== SAOUHSC_00873 – NIF system FeS cluster assembly NifU C-terminal domain-containing protein, Staphylococcus aureus ==

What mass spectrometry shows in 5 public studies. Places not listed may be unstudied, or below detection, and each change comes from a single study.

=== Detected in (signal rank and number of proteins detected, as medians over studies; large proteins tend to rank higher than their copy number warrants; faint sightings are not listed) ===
• cultured cells; no. 600 of 1600 (4 studies, 340 to 920)

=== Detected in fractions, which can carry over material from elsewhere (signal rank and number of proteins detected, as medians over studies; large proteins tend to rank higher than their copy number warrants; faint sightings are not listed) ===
• cultured cells, cell surface; no. 170 of 750 (1 study)

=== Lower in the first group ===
• ciprofloxacin-resistant Staphylococcus aureus (strain NCTC 8325 background) | A549 cell infection environment vs TSB medium | 1.9x (n=3)
• ciprofloxacin-sensitive Staphylococcus aureus (strain NCTC 8325 background) | A549 cell infection environment vs TSB medium | 2.8x (n=3)
• Staphylococcus aureus USA300 JE2 strains grown in Mueller-Hinton broth | monensin-resistant mutant 3 vs susceptible parent strain | 1.8x (n=2)

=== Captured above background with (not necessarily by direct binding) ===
• activity-based probe pull-downs from Staphylococcus aureus cells | ABP2 probe (5 uM) vs DMSO | 2.1x (n=3)